## Olfml1 (Olfactomedin-like protein 1), Rattus norvegicus [Q66H86]

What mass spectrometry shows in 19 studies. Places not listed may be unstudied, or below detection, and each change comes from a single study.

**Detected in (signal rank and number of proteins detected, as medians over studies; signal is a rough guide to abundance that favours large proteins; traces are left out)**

* tendon — rank 32 of 220 (1 study)
* biotube graft — rank 440 of 1600 (1 study)
* lung — rank 1200 of 5100 (3 studies, 1100 to 1400)
* kidney — rank 1700 of 5100 (5 studies, 1400 to 2400)
* glomerulus — rank 2500 of 6200 (1 study)
* kidney tubules — rank 2600 of 5900 (1 study)
* skeletal muscle — rank 2200 of 3400 (1 study)
* heart — rank 3000 of 6400 (3 studies, 2700 to 4000)
* prostate — rank 2400 of 3900 (1 study)
* neurointermediate lobe of pituitary — rank 3900 of 7400 (2 studies, 3500 to 4200)
* trigeminal ganglion — rank 3300 of 4800 (1 study)
* left atrium — rank 3800 of 5600 (1 study)
* right atrium — rank 4000 of 5700 (1 study)
* spinal cord — rank 4700 of 6900 (2 studies, 4500 to 5000)

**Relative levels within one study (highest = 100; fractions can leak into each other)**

* lung 100, kidney 47, skeletal muscle 43, testis 13

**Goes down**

* lungs of neonatal rats | bronchopulmonary dysplasia model with vehicle vs sham | quantified only in Sham (n=6)

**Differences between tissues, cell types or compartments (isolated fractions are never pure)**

* Rattus norvegicus | lung vs kidney | 2-fold higher (n=4)
* Rattus norvegicus | testis vs kidney | 3.6-fold lower (n=4)